# Rhbdf1 (Inactive rhomboid protein 1), Mus musculus

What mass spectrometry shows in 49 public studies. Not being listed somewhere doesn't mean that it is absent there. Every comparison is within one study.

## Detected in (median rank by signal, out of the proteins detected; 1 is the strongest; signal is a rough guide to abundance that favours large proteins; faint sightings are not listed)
• Hepa 1-6 cells [no. 3200 of 7800 (1 study)]
• B16-F10 cells [no. 3200 of 7400 (1 study)]
• E0771 cells [no. 2900 of 6000 (1 study)]
• fibroblasts [no. 3600 of 7900 (1 study)]
• kidney tubules [no. 3100 of 5600 (1 study)]
• lung fibroblasts [no. 3500 of 7100 (1 study)]
• kidney [no. 3800 of 8200 (2 studies, 2700 to 5000)]
• thoracic aorta [no. 3900 of 7900 (1 study)]
• liver [no. 3400 of 5700 (5 studies, 2900 to 6500)]
• glomerulus [no. 3600 of 6300 (3 studies, 3400 to 4200)]
• sciatic nerve [no. 3900 of 7000 (3 studies, 3600 to 4700)]
• glomeruli [no. 4700 of 9700 (1 study)]
• lung [no. 4600 of 8200 (4 studies, 3200 to 5400)]
• cortical astrocytes [no. 4100 of 6500 (1 study)]
• kidney glomerulus [no. 4800 of 8800 (1 study)]
• subcutaneous adipose tissue [no. 5000 of 8700 (1 study)]
• brain [no. 4800 of 8100 (4 studies, 3800 to 6100)]
• hepatoma cells [no. 5200 of 8600 (1 study)]
• embryonic fibroblasts [no. 5200 of 8500 (4 studies, 1900 to 5400)]
• visceral adipose tissue [no. 5200 of 8700 (1 study)]
• gonadal white adipocytes [no. 4900 of 7600 (1 study)]
• dorsal root ganglion [no. 5300 of 8800 (2 studies, 4800 to 5800)]
• striatum [no. 5700 of 8800 (1 study)]
• spinal cord stem cell cultures [no. 5400 of 7700 (1 study)]
• brown adipose tissue [no. 5500 of 7900 (1 study)]
• cerebral cortex [no. 5800 of 8600 (1 study)]

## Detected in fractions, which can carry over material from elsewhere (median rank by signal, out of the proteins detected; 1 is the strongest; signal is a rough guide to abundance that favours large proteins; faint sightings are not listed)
• brain endothelial cells, extracellular vesicles [no. 1000 of 4900 (1 study)]

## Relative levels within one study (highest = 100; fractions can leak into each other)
• kidney 100, brain 53, liver 46
• kidney 100, brain 77, liver 48
• fractions of 4T1 cells: motile vesicles 100, small extracellular vesicles 58, 2800 g pellet 20, blebbisomes 18, down to large extracellular vesicles 18

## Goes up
• CYLD-deficient vs wild-type, day 3 of reprogramming, in mouse embryonic fibroblasts and early iPSC colonies during reprogramming with Yamanaka factors: 1.9x (n=3)
• CYLD-deficient vs wild-type, day 4 of reprogramming, in mouse embryonic fibroblasts and early iPSC colonies during reprogramming with Yamanaka factors: 1.5x (n=3)
• CCl4 vs olive oil control, in liver of male C57BL/6 mice: 1.4x (n=3)

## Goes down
• NPLC0393 vs no NPLC0393, both with CCl4, in liver of male C57BL/6 mice: 1.3x (n=3)
• IL-4 and IL-33 vs untreated, in cultured primary mouse mast cells: 1.6x (n=4)
• IgE, IL-4 and IL-33 vs untreated, in cultured primary mouse mast cells: 1.7x (n=4)
• smooth muscle-specific LRP1 knockout vs wild type, in superior mesenteric artery of 14-week-old mice: quantified only in wild type (n=4)

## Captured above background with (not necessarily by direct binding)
• TMEM192-3xHA anti-HA LysoIP vs untagged background, cells without human APOE, in anti-HA lysosome immunoprecipitates from mouse Neuro-2a neuroblastoma cells: 44000x (n=3)
• TMEM192-3xHA anti-HA LysoIP vs untagged background, cells expressing human APOE3, in anti-HA lysosome immunoprecipitates from mouse Neuro-2a neuroblastoma cells: 7100x (n=3)
• TMEM192-3xHA anti-HA LysoIP vs untagged background, cells expressing human APOE4, in anti-HA lysosome immunoprecipitates from mouse Neuro-2a neuroblastoma cells: 5300x (n=3)

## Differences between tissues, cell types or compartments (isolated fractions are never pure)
• MoVes vs small EVs, in extracellular vesicles from mouse 4T1 breast cancer cells: 1.9x higher (n=3)
• MoVes vs large EVs, in extracellular vesicles from mouse 4T1 breast cancer cells: 4.6x higher (n=3)
• kidney vs brain, in Mus musculus: 1.9x higher (n=2)
• liver vs brain, in Mus musculus: 1.6x lower (n=2)
• lung vs liver, ZT10, in Mus musculus nuclear extract: quantified only in Lung ZT10 (n=3)

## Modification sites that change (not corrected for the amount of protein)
• S283 phosphorylation (Q6PIX5): insulin (100 nM, 10 min) vs no insulin, in MPQ-treated cells, in mouse 3T3-L1 adipocytes differentiated in culture: quantified only in MPQ insulin (n=4)
• S283 phosphorylation (Q6PIX5): HBSS starvation (1 h) vs fed DMEM, in ULK1-re-expressing cells, in ULK1/ULK2 double knockout mouse embryonic fibroblasts: 3x lower (n=5)
• S391 phosphorylation (Q6PIX5): HBSS starvation (1 h) vs fed DMEM, in ULK1-re-expressing cells, in ULK1/ULK2 double knockout mouse embryonic fibroblasts: 1.8x lower (n=5)
• S391 phosphorylation (Q6PIX5): pilocarpine-induced status epilepticus vs mock treatment, both 4 h after, diazepam given to both, in hippocampus of adult male C57BL/6N mice: 2.3x higher (n=4)
• S391 phosphorylation (Q6PIX5): pilocarpine-induced status epilepticus vs mock treatment, both 24 h after, diazepam given to both, in hippocampus of adult male C57BL/6N mice: 2.5x higher (n=4)
• S51 phosphorylation (Q6PIX5): day 3 vs day 1 after plating, Erk1 R84H, in mouse NIH3T3 cell clones stably expressing human Erk1: 3.1x lower (n=3)
• S51 phosphorylation (Q6PIX5): BVD-523 vs no inhibitor, wild-type Erk1, day 3, in mouse NIH3T3 cell clones stably expressing human Erk1: 3.7x lower (n=3)
• S51 phosphorylation (Q6PIX5): BVD-523 vs no inhibitor, Erk1 R84S, day 3, in mouse NIH3T3 cell clones stably expressing human Erk1: 5.6x lower (n=3)
• S61 phosphorylation (Q6PIX5): TNF vs untreated, both unstimulated, in mouse 3T3-L1 adipocytes differentiated in culture: 1.5x higher (n=4)
• S61 phosphorylation (Q6PIX5): HBSS starvation (1 h) vs fed DMEM, in ULK1-re-expressing cells, in ULK1/ULK2 double knockout mouse embryonic fibroblasts: 1.8x lower (n=5)
• S61 phosphorylation (Q6PIX5): pilocarpine-induced status epilepticus vs mock treatment, both 4 h after, diazepam given to both, in hippocampus of adult male C57BL/6N mice: 1.4x higher (n=4)
• S76 phosphorylation (Q6PIX5): day 3 vs day 1 after plating, Erk1 R84H, in mouse NIH3T3 cell clones stably expressing human Erk1: 2.3x lower (n=3)
• S76 phosphorylation (Q6PIX5): BVD-523 vs no inhibitor, Erk1 R84S, day 3, in mouse NIH3T3 cell clones stably expressing human Erk1: 3.6x lower (n=3)
• S8 phosphorylation (Q6PIX5): HBSS starvation (1 h) vs fed DMEM, in ULK1-re-expressing cells, in ULK1/ULK2 double knockout mouse embryonic fibroblasts: 2x lower (n=5)
• T78 phosphorylation (Q6PIX5): 4OHT induction of cRAF-ErT2 (2 h) vs non-induced, both with DMSO, in Erk1-knockout, Erk2-null mouse embryonic stem cells expressing analogue-sensitive Erk2 Q103A and inducible cRAF-ErT2: 1.9x higher (n=3)